**Proteins co-purifying with FLAG-tagged SCRIB from human HEK293T cells**

SCRIB (Scribble) is a scaffold protein of the LAP family, built from leucine-rich repeats and PDZ domains. It sits at cell–cell junctions and helps set up epithelial cell polarity. FLAG-tagged SCRIB was stably expressed in human HEK293T cells and purified on anti-FLAG beads, and the co-purifying proteins were compared with those from a control anti-FLAG purification.

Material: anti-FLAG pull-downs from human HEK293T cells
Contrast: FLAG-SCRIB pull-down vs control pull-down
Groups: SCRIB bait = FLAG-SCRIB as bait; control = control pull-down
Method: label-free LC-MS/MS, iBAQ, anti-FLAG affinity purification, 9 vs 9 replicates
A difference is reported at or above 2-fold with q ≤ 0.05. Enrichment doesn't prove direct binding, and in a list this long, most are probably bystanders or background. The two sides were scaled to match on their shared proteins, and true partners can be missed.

Of 1229 proteins compared, 317 were enriched.

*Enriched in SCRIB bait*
symbol	accession	name	fold_change	q
SCRIB	Q14160	Protein scribble homolog	41000x	3e-06
GIT1	Q9Y2X7	ARF GTPase-activating protein GIT1	19000x	8e-05
ARHGEF7	Q14155	Rho guanine nucleotide exchange factor 7	7700x	0.0005
KCTD3	Q9Y597	BTB/POZ domain-containing protein KCTD3	4900x	0.001
ARHGEF6	Q15052	Rho guanine nucleotide exchange factor 6	4300x	0.0003
IRF2BP2	Q7Z5L9	Interferon regulatory factor 2-binding protein 2	4000x	2e-05
PAK1	Q13153	Serine/threonine-protein kinase PAK 1	3400x	2e-05
SHOC2	Q9UQ13	Leucine-rich repeat protein SHOC-2	3100x	0.0001
NOS1AP	O75052	Carboxyl-terminal PDZ ligand of neuronal nitric oxide synthase protein	1700x	4e-05
TJP2	Q9UDY2	Tight junction protein 2	1300x	0.001
LRRC40	Q9H9A6	Leucine-rich repeat-containing protein 40	960x	0.0004
SUGT1	Q9Y2Z0	Protein SGT1 homolog	710x	5e-05
PPP1CC	P36873	Serine/threonine-protein phosphatase PP1-gamma catalytic subunit	620x	0.0003
PM20D2	Q8IYS1	Xaa-Arg dipeptidase	570x	6e-05
DYRK1A	Q13627	Dual specificity tyrosine-phosphorylation-regulated kinase 1A	550x	0.0003
CEP170	Q5SW79	Centrosomal protein of 170 kDa	520x	0.0001
TRAF7	Q6Q0C0	E3 ubiquitin-protein ligase TRAF7	510x	0.0003
ARHGEF2	Q92974	Rho guanine nucleotide exchange factor 2	370x	0.006
LMO7	Q8WWI1	LIM domain only protein 7	350x	0.003
LRRC47	Q8N1G4	Leucine-rich repeat-containing protein 47	340x	0.0003
ACOT8	O14734	Acyl-coenzyme A thioesterase 8	330x	0.0005
VEZF1	Q14119	Vascular endothelial zinc finger 1	320x	0.0003
ZNF787	Q6DD87	Zinc finger protein 787	280x	0.002
PRDX4	Q13162	Peroxiredoxin-4	250x	0.0006
MAPK1	P28482	Mitogen-activated protein kinase 1	230x	0.0004
PLEKHH2	Q8IVE3	Pleckstrin homology domain-containing family H member 2	230x	0.0006
ZNF771	Q7L3S4	Zinc finger protein 771	210x	0.0002
PDZD8	Q8NEN9	PDZ domain-containing protein 8	200x	0.003
DVL2	O14641	Segment polarity protein dishevelled homolog DVL-2	180x	0.0009
PRC1	O43663	Protein regulator of cytokinesis 1	170x	0.0003
ZNF24	P17028	Zinc finger protein 24	160x	0.0001
SETD2	Q9BYW2	Histone-lysine N-methyltransferase SETD2	150x	0.03
HSPH1	Q92598	Heat shock protein 105 kDa	150x	0.0002
PPP1CA	P62136	Serine/threonine-protein phosphatase PP1-alpha catalytic subunit	150x	4e-05
SDHA	P31040	Succinate dehydrogenase [ubiquinone] flavoprotein subunit, mitochondrial	130x	0.001
PPP1CB	P62140	Serine/threonine-protein phosphatase PP1-beta catalytic subunit	130x	0.0006
KIF1B	O60333	Kinesin-like protein KIF1B	120x	0.006
HSPA4	P34932	Heat shock 70 kDa protein 4	120x	0.0001
MTMR1	Q13613	Phosphatidylinositol-3-phosphate phosphatase MTMR1	120x	0.001
MAP4	P27816	Microtubule-associated protein 4	110x	0.0003
CEP170B	Q9Y4F5	Centrosomal protein of 170 kDa protein B	110x	0.0005
HSPA4L	O95757	Heat shock 70 kDa protein 4L	100x	0.0007
OBSL1	O75147	Obscurin-like protein 1	97x	0.002
SHKBP1	Q8TBC3	SH3KBP1-binding protein 1	90x	0.001
ZNF598	Q86UK7	E3 ubiquitin-protein ligase ZNF598	87x	0.0003
IRS4	O14654	Insulin receptor substrate 4	75x	0.01
SBF1	O95248	Myotubularin-related protein 5	70x	0.0009
CPVL	Q9H3G5	Probable serine carboxypeptidase CPVL	70x	0.0003
P4HA1	P13674	Prolyl 4-hydroxylase subunit alpha-1	69x	0.0005
FN3KRP	Q9HA64	Ketosamine-3-kinase	67x	0.01
ZNF768	Q9H5H4	Zinc finger protein 768	66x	0.0002
ZKSCAN8	Q15776	Zinc finger protein with KRAB and SCAN domains 8	66x	0.003
LLGL1	Q15334	Lethal(2) giant larvae protein homolog 1	65x	0.005
HMMR	O75330	Hyaluronan mediated motility receptor	62x	0.0009
AFDN	P55196	Afadin	57x	0.0006
MAPK3	P27361	Mitogen-activated protein kinase 3	57x	0.01
KIF2A	O00139	Kinesin-like protein KIF2A	57x	0.0005
DNAJC7	Q99615	DnaJ homolog subfamily C member 7	57x	0.001
FARSB	Q9NSD9	Phenylalanine--tRNA ligase beta subunit	56x	0.001
PRDX3	P30048	Thioredoxin-dependent peroxide reductase, mitochondrial	54x	0.008
ATP2B1	P20020	Plasma membrane calcium-transporting ATPase 1	47x	0.005
GTSE1	Q9NYZ3	G2 and S phase-expressed protein 1	46x	0.004
GRPEL1	Q9HAV7	GrpE protein homolog 1, mitochondrial	44x	0.003
NES	P48681	Nestin	43x	0.007
ZNF837	Q96EG3	Zinc finger protein 837	42x	0.02
HSPA8	P11142	Heat shock cognate 71 kDa protein	39x	6e-05
SDHB	P21912	Succinate dehydrogenase [ubiquinone] iron-sulfur subunit, mitochondrial	39x	0.004
VIM	P08670	Vimentin	38x	0.003
PATZ1	Q9HBE1	POZ-, AT hook-, and zinc finger-containing protein 1	37x	0.0007
NOTCH3	Q9UM47	Neurogenic locus notch homolog protein 3	36x	0.002
LARP4	Q71RC2	La-related protein 4	36x	0.0004
HSPA9	P38646	Stress-70 protein, mitochondrial	35x	6e-05
ZKSCAN4	Q969J2	Zinc finger protein with KRAB and SCAN domains 4	34x	0.005
CGGBP1	Q9UFW8	CGG triplet repeat-binding protein 1	32x	0.01
RBM26	Q5T8P6	RNA-binding protein 26	30x	0.0004
CEP97	Q8IW35	Centrosomal protein of 97 kDa	30x	0.01
KLF16	Q9BXK1	Krueppel-like factor 16	28x	0.03
HSPA5	P11021	Endoplasmic reticulum chaperone BiP	27x	6e-05
DIS3	Q9Y2L1	Exosome complex exonuclease RRP44	27x	0.006
ZNHIT6	Q9NWK9	Box C/D snoRNA protein 1	27x	0.006
TRMT2A	Q8IZ69	tRNA (uracil-5-)-methyltransferase homolog A	26x	0.01
ABCF2	Q9UG63	ATP-binding cassette sub-family F member 2	26x	0.009
P4HB	P07237	Protein disulfide-isomerase	25x	0.0006
HSPA1B/HSPA1A	P0DMV9	Heat shock 70 kDa protein 1B	24x	0.0001
HNRNPLL	Q8WVV9	Heterogeneous nuclear ribonucleoprotein L-like	24x	0.001
ZNF691	Q5VV52	Zinc finger protein 691	23x	0.02
MRPS12	O15235	Small ribosomal subunit protein uS12m	22x	0.003
DYNLL1/DYNLL2	P63167	Dynein light chain 1, cytoplasmic	22x	0.0009
MAZ	P56270	Myc-associated zinc finger protein	21x	0.0003
PHF6	Q8IWS0	PHD finger protein 6	20x	0.0005
PRPS1	P60891	Ribose-phosphate pyrophosphokinase 1	20x	0.001
RICTOR	Q6R327	Rapamycin-insensitive companion of mTOR	20x	0.01
ZFP30/ZFP82/ZFP14/…	Q9Y2G7	Zinc finger protein 30 homolog	20x	0.004
TRIM28	Q13263	Transcription intermediary factor 1-beta	19x	0.0004
AIFM1	O95831	Apoptosis-inducing factor 1, mitochondrial	19x	0.004
LRRC1	Q9BTT6	Leucine-rich repeat-containing protein 1	19x	0.01
PELO	Q9BRX2	Protein pelota homolog	18x	0.005
SKA1	Q96BD8	SKA complex subunit 1	16x	0.006
STIP1	P31948	Stress-induced-phosphoprotein 1	16x	0.01
PDLIM7	Q9NR12	PDZ and LIM domain protein 7	16x	0.01
STUB1	Q9UNE7	E3 ubiquitin-protein ligase CHIP	14x	0.003
ZNF629	Q9UEG4	Zinc finger protein 629	14x	0.001
SMCHD1	A6NHR9	Structural maintenance of chromosomes flexible hinge domain-containing protein 1	14x	0.009
MARK2	Q7KZI7	Serine/threonine-protein kinase MARK2	13x	0.01
YWHAQ	P27348	14-3-3 protein theta	13x	0.02
NTPCR	Q9BSD7	Cancer-related nucleoside-triphosphatase	13x	0.01
MAP7	Q14244	Ensconsin	13x	0.005
ELOB	Q15370	Elongin-B	13x	0.007
CTPS1	P17812	CTP synthase 1	12x	0.006
GPS1	Q13098	COP9 signalosome complex subunit 1	12x	0.007
NUDC	Q9Y266	Nuclear migration protein nudC	12x	0.002
LRCH2	Q5VUJ6	Leucine-rich repeat and calponin homology domain-containing protein 2	12x	0.007
DNAJC10	Q8IXB1	DnaJ homolog subfamily C member 10	12x	0.001
CKAP2	Q8WWK9	Cytoskeleton-associated protein 2	12x	0.04
PLEC	Q15149	Plectin	11x	0.005
CPSF7	Q8N684	Cleavage and polyadenylation specificity factor subunit 7	11x	0.01
ARAF	P10398	Serine/threonine-protein kinase A-Raf	11x	0.01
ARID3B	Q8IVW6	AT-rich interactive domain-containing protein 3B	10x	0.03
TUBB2B	Q9BVA1	Tubulin beta-2B chain	10x	0.02
TUBB6	Q9BUF5	Tubulin beta-6 chain	9.9x	0.03
PPP6C	O00743	Serine/threonine-protein phosphatase 6 catalytic subunit	9.8x	0.04
ACOT9	Q9Y305	Acyl-coenzyme A thioesterase 9, mitochondrial	9.7x	0.01
AASDHPPT	Q9NRN7	L-aminoadipate-semialdehyde dehydrogenase-phosphopantetheinyl transferase	9.3x	0.007
CNOT1	A5YKK6	CCR4-NOT transcription complex subunit 1	8.9x	0.002
CNBP	P62633	CCHC-type zinc finger nucleic acid binding protein	8.8x	0.003
SSBP1	Q04837	Single-stranded DNA-binding protein, mitochondrial	8.7x	0.02
DCAF7	P61962	DDB1- and CUL4-associated factor 7	8.6x	0.002
PRDX2	P32119	Peroxiredoxin-2	8.6x	0.002
PRDX5	P30044	Peroxiredoxin-5, mitochondrial	8.3x	0.02
DDX3X/DDX3Y	O00571	ATP-dependent RNA helicase DDX3X	8.1x	0.0004
TUBB4B	P68371	Tubulin beta-4B chain	8.1x	0.0006
USP9X	Q93008	Ubiquitin carboxyl-terminal hydrolase 9X	7.9x	0.008
PRPSAP1	Q14558	Phosphoribosyl pyrophosphate synthase-associated protein 1	7.9x	0.03
TRIP6	Q15654	Thyroid receptor-interacting protein 6	7.9x	0.006
CDK4	P11802	Cyclin-dependent kinase 4	7.8x	0.006
PPP2CA/PPP2CB	P67775	Serine/threonine-protein phosphatase 2A catalytic subunit alpha isoform	7.7x	0.004
HSP90AA1	P07900	Heat shock protein HSP 90-alpha	7.7x	0.001
CAMSAP3	Q9P1Y5	Calmodulin-regulated spectrin-associated protein 3	7.6x	0.002
PRRC2B	Q5JSZ5	Protein PRRC2B	7.6x	0.01
DNAJA1	P31689	DnaJ homolog subfamily A member 1	7.5x	0.03
SRPRB	Q9Y5M8	Signal recognition particle receptor subunit beta	7.4x	0.02
ZNF526	Q8TF50	Zinc finger protein 526	7.4x	0.04
SPTLC1	O15269	Serine palmitoyltransferase 1	6.6x	0.03
HSD17B10	Q99714	3-hydroxyacyl-CoA dehydrogenase type-2	6.6x	0.05
PIGK	Q92643	GPI-anchor transamidase	6.6x	0.04
DDX19A/DDX19B	Q9NUU7	ATP-dependent RNA helicase DDX19A	6.5x	0.01
GARS1	P41250	Glycine--tRNA ligase	6.4x	0.03
DDX6	P26196	Probable ATP-dependent RNA helicase DDX6	6.4x	0.03
ARL1	P40616	ADP-ribosylation factor-like protein 1	6.3x	0.02
DNAJA2	O60884	DnaJ homolog subfamily A member 2	6.3x	0.02
TUBB8/TUBB8B	Q3ZCM7	Tubulin beta-8 chain	6.3x	0.007
TIMM50	Q3ZCQ8	Mitochondrial import inner membrane translocase subunit TIM50	6.2x	0.007
RPS10/RPS10P5	P46783	Small ribosomal subunit protein eS10	6.1x	0.001
RPS27	P42677	Small ribosomal subunit protein eS27	6.1x	0.003
TUBB	P07437	Tubulin beta chain	6x	0.0007
DDB1	Q16531	DNA damage-binding protein 1	5.9x	0.001
AIMP2	Q13155	Aminoacyl tRNA synthase complex-interacting multifunctional protein 2	5.8x	0.007
RPS16	P62249	Small ribosomal subunit protein uS9	5.7x	0.0004
HSP90AB4P	Q58FF6	Putative heat shock protein HSP 90-beta 4	5.7x	0.007
CTSB	P07858	Cathepsin B	5.7x	0.01
RACK1	P63244	Small ribosomal subunit protein RACK1	5.6x	0.002
PPP2R1A	P30153	Serine/threonine-protein phosphatase 2A 65 kDa regulatory subunit A alpha isoform	5.3x	0.008
CSNK2B	P67870	Casein kinase II subunit beta	5.2x	0.006
MTHFD1	P11586	C-1-tetrahydrofolate synthase, cytoplasmic	5.1x	0.04
RAE1	P78406	mRNA export factor RAE1	5.1x	0.02
YWHAG	P61981	14-3-3 protein gamma	5.1x	0.01
RPS20	P60866	Small ribosomal subunit protein uS10	5.1x	0.0009
FAM120A	Q9NZB2	Constitutive coactivator of PPAR-gamma-like protein 1	5.1x	0.04
YWHAE	P62258	14-3-3 protein epsilon	5x	0.002
KIF11	P52732	Kinesin-like protein KIF11	5x	0.02
LUC7L2	Q9Y383	Putative RNA-binding protein Luc7-like 2	4.9x	0.007
RPL11	P62913	Large ribosomal subunit protein uL5	4.8x	0.008
ARHGAP21	Q5T5U3	Rho GTPase-activating protein 21	4.8x	0.02
HSP90AB1	P08238	Heat shock protein HSP 90-beta	4.8x	0.0009
PHGDH	O43175	D-3-phosphoglycerate dehydrogenase	4.8x	0.008
KDELR2	P33947	ER lumen protein-retaining receptor 2	4.7x	0.05
DOCK7	Q96N67	Dedicator of cytokinesis protein 7	4.7x	0.04
LYAR	Q9NX58	Cell growth-regulating nucleolar protein	4.7x	0.007
SEC13	P55735	Protein SEC13 homolog	4.6x	0.02
RPL23	P62829	Large ribosomal subunit protein uL14	4.6x	0.02
RCN2	Q14257	Reticulocalbin-2	4.6x	0.03
ZNF146	Q15072	Zinc finger protein OZF	4.5x	0.04
SERBP1	Q8NC51	SERPINE1 mRNA-binding protein 1	4.4x	0.004
PPP2R2A	P63151	Serine/threonine-protein phosphatase 2A 55 kDa regulatory subunit B alpha isoform	4.4x	0.007
EEF1A1/EEF1A1P5	P68104	Elongation factor 1-alpha 1	4.4x	0.002
TUBA1C	Q9BQE3	Tubulin alpha-1C chain	4.3x	0.01
HSPD1	P10809	60 kDa heat shock protein, mitochondrial	4.2x	0.007
RPS23	P62266	Small ribosomal subunit protein uS12	4.2x	0.01
FARSA	Q9Y285	Phenylalanine--tRNA ligase alpha subunit	4.1x	0.04
EEF2	P13639	Elongation factor 2	4x	0.01
ABCE1	P61221	ATP-binding cassette sub-family E member 1	4x	0.02
TUBA1B	P68363	Tubulin alpha-1B chain	4x	0.003
CAD	P27708	Multifunctional protein CAD	3.9x	0.02
PPP4C	P60510	Serine/threonine-protein phosphatase 4 catalytic subunit	3.9x	0.04
CACYBP	Q9HB71	Calcyclin-binding protein	3.8x	0.04
RPS3	P23396	Small ribosomal subunit protein uS3	3.7x	0.002
RPS5	P46782	Small ribosomal subunit protein uS7	3.5x	0.04
ARHGAP29	Q52LW3	Rho GTPase-activating protein 29	3.4x	0.04
PAWR	Q96IZ0	PRKC apoptosis WT1 regulator protein	3.2x	0.04
ARF4	P18085	ADP-ribosylation factor 4	3.1x	0.02
BAG2	O95816	BAG family molecular chaperone regulator 2	3.1x	0.04
DDX41	Q9UJV9	Probable ATP-dependent RNA helicase DDX41	3x	0.02
YY1/YY2	P25490	Transcriptional repressor protein YY1	2.9x	0.03
RPL38	P63173	Large ribosomal subunit protein eL38	2.6x	0.02
PRDX1	Q06830	Peroxiredoxin-1	2.5x	0.03
RPS14	P62263	Small ribosomal subunit protein uS11	2.5x	0.03
RPS12	P25398	Small ribosomal subunit protein eS12	2.3x	0.04
TUFM	P49411	Elongation factor Tu, mitochondrial	2.3x	0.01

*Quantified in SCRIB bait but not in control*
gene	accession	name	replicates_detected
C1orf226	A1L170	Uncharacterized protein C1orf226	9/9
DLGAP5	Q15398	Disks large-associated protein 5	9/9
LZTS2	Q9BRK4	Leucine zipper putative tumor suppressor 2	9/9
MCC	P23508	Colorectal mutant cancer protein	9/9
ARHGEF26	Q96DR7	Rho guanine nucleotide exchange factor 26	9/9
IRF2BPL	Q9H1B7	Probable E3 ubiquitin-protein ligase IRF2BPL	9/9
CNPY3	Q9BT09	Protein canopy homolog 3	9/9
CTSA	P10619	Lysosomal protective protein	9/9
RPS6KA3	P51812	Ribosomal protein S6 kinase alpha-3	9/9
ZNF668	Q96K58	Zinc finger protein 668	9/9
ZNF7	P17097	Zinc finger protein 7	9/9
HSPBP1	Q9NZL4	Hsp70-binding protein 1	9/9
CSNK1E	P49674	Casein kinase I isoform epsilon	9/9
ZNF446	Q9NWS9	Zinc finger protein 446	9/9
GLB1	P16278	Beta-galactosidase	9/9
GLI4	P10075	Zinc finger protein GLI4	9/9
IPO7	O95373	Importin-7	9/9
PHLPP1	O60346	PH domain leucine-rich repeat-containing protein phosphatase 1	9/9
SENP1	Q9P0U3	Sentrin-specific protease 1	9/9
EVI5	O60447	Ecotropic viral integration site 5 protein homolog	9/9
RASAL2	Q9UJF2	Ras GTPase-activating protein nGAP	9/9
FNTA	P49354	Protein farnesyltransferase/geranylgeranyltransferase type-1 subunit alpha	9/9
SIPA1L1	O43166	Signal-induced proliferation-associated 1-like protein 1	9/9
INA	Q16352	Alpha-internexin	9/9
WTIP	A6NIX2	Wilms tumor protein 1-interacting protein	9/9
FIZ1	Q96SL8	Flt3-interacting zinc finger protein 1	9/9
ZFYVE27	Q5T4F4	Protrudin	9/9
STOX2	Q9P2F5	Storkhead-box protein 2	9/9
CDKL5	O76039	Cyclin-dependent kinase-like 5	9/9
ZNF48	Q96MX3	Zinc finger protein 48	9/9
NET1	Q7Z628	Neuroepithelial cell-transforming gene 1 protein	8/9
ZNF627	Q7L945	Zinc finger protein 627	9/9
RECQL4	O94761	ATP-dependent DNA helicase Q4	9/9
HOXB6	P17509	Homeobox protein Hox-B6	9/9
ZNF263	O14978	Zinc finger protein 263	9/9
MAP3K20	Q9NYL2	Mitogen-activated protein kinase kinase kinase 20	9/9
VANGL1	Q8TAA9	Vang-like protein 1	9/9
ZXDC	Q2QGD7	Zinc finger protein ZXDC	9/9
SKA3	Q8IX90	Spindle and kinetochore-associated protein 3	9/9
PLAGL2	Q9UPG8	Zinc finger protein PLAGL2	9/9
ZNFX1	Q9P2E3	NFX1-type zinc finger-containing protein 1	9/9
FNTB	P49356	Protein farnesyltransferase subunit beta	9/9
PAK3	O75914	Serine/threonine-protein kinase PAK 3	9/9
ZNF324	O75467	Zinc finger protein 324A	9/9
CHEK2	O96017	Serine/threonine-protein kinase Chk2	9/9
VPS29	Q9UBQ0	Vacuolar protein sorting-associated protein 29	8/9
KANK1	Q14678	KN motif and ankyrin repeat domain-containing protein 1	9/9
SP2	Q02086	Transcription factor Sp2	9/9
NKIRAS2	Q9NYR9	NF-kappa-B inhibitor-interacting Ras-like protein 2	9/9
ZNF444	Q8N0Y2	Zinc finger protein 444	9/9
ASNS	P08243	Asparagine synthetase [glutamine-hydrolyzing]	9/9
SP1	P08047	Transcription factor Sp1	8/9
ZNF205	O95201	Transcriptional repressor RHIT	9/9
WDR48	Q8TAF3	WD repeat-containing protein 48	9/9
NAA10	P41227	N-alpha-acetyltransferase 10	8/9
ZNF483	Q8TF39	Zinc finger protein 483	9/9
ZNF628	Q5EBL2	Zinc finger protein 628	9/9
AGAP3	Q96P47	Arf-GAP with GTPase, ANK repeat and PH domain-containing protein 3	9/9
ZNF189	O75820	Zinc finger protein 189	9/9
ZNF672	Q499Z4	Zinc finger protein 672	9/9
TRIM27	P14373	Zinc finger protein RFP	9/9
ARHGAP19	Q14CB8	Rho GTPase-activating protein 19	9/9
SCO2	O43819	Protein SCO2 homolog, mitochondrial	9/9
PPP1R7	Q15435	Protein phosphatase 1 regulatory subunit 7	9/9
ZNF507	Q8TCN5	Zinc finger protein 507	9/9
PSRC1	Q6PGN9	Proline/serine-rich coiled-coil protein 1	9/9
SBF2	Q86WG5	Myotubularin-related protein 13	9/9
PRKD2	Q9BZL6	Serine/threonine-protein kinase D2	9/9
CUL3	Q13618	Cullin-3	9/9
CSNK1D	P48730	Casein kinase I isoform delta	9/9
ZNF746	Q6NUN9	Zinc finger protein 746	9/9
ALKBH5	Q6P6C2	RNA demethylase ALKBH5	9/9
LIMCH1	Q9UPQ0	LIM and calponin homology domains-containing protein 1	9/9
ZFP64	Q9NTW7	Zinc finger protein 64	9/9
ZNF764	Q96H86	Zinc finger protein 764	9/9
POLDIP2	Q9Y2S7	Polymerase delta-interacting protein 2	9/9
EDC3	Q96F86	Enhancer of mRNA-decapping protein 3	9/9
TXNDC5	Q8NBS9	Thioredoxin domain-containing protein 5	9/9
FBXL3	Q9UKT7	F-box/LRR-repeat protein 3	8/9
EGLN1	Q9GZT9	Egl nine homolog 1	9/9
REPS1	Q96D71	RalBP1-associated Eps domain-containing protein 1	9/9
TBC1D19	Q8N5T2	TBC1 domain family member 19	9/9
ZNF318	Q5VUA4	Zinc finger protein 318	9/9
VANGL2	Q9ULK5	Vang-like protein 2	9/9
ZNF329	Q86UD4	Zinc finger protein 329	9/9
ZNF613	Q6PF04	Zinc finger protein 613	9/9
ZNF2	Q9BSG1	Zinc finger protein 2	9/9
P4HA2	O15460	Prolyl 4-hydroxylase subunit alpha-2	9/9
ZNF497	Q6ZNH5	Zinc finger protein 497	8/9
CDC7	O00311	Cell division cycle 7-related protein kinase	9/9
CARM1	Q86X55	Histone-arginine methyltransferase CARM1	8/9
ZSCAN26	Q16670	Zinc finger and SCAN domain-containing protein 26	9/9
STEEP1	Q9H5V9	STING ER exit protein	9/9
CEP55	Q53EZ4	Centrosomal protein of 55 kDa	9/9
TRIM9	Q9C026	E3 ubiquitin-protein ligase TRIM9	9/9
CWF19L1	Q69YN2	CWF19-like protein 1	9/9
ZNF213	O14771	Zinc finger protein 213	8/9
PXN	P49023	Paxillin	9/9
SEMA4C	Q9C0C4	Semaphorin-4C	9/9
ABCC4	O15439	ATP-binding cassette sub-family C member 4	9/9
ZNF74	Q16587	Zinc finger protein 74	9/9
DYNC2I1	Q8WVS4	Cytoplasmic dynein 2 intermediate chain 1	9/9
TRIM5	Q9C035	Tripartite motif-containing protein 5	9/9
ZNF585A/ZNF585B	Q6P3V2	Zinc finger protein 585A	8/9
GOLGA2	Q08379	Golgin subfamily A member 2	8/9
KIF18B	Q86Y91	Kinesin-like protein KIF18B	8/9
CENPE	Q02224	Centromere-associated protein E	8/9
TBC1D4	O60343	TBC1 domain family member 4	8/9
CAMSAP2	Q08AD1	Calmodulin-regulated spectrin-associated protein 2	8/9

Among the most enriched partners are members of the known SCRIB–βPIX–GIT complex (GIT1, ARHGEF7 (βPIX), ARHGEF6 and PAK1), along with KCTD3, IRF2BP2, SHOC2, NOS1AP, TJP2, MCC and LZTS2. Wnt pathway components such as DVL2 are also enriched, which bears on SCRIB's proposed role in Wnt/β-catenin signalling. The bait was overexpressed in a non-polarized kidney-derived line, so some associations may differ in polarized epithelia.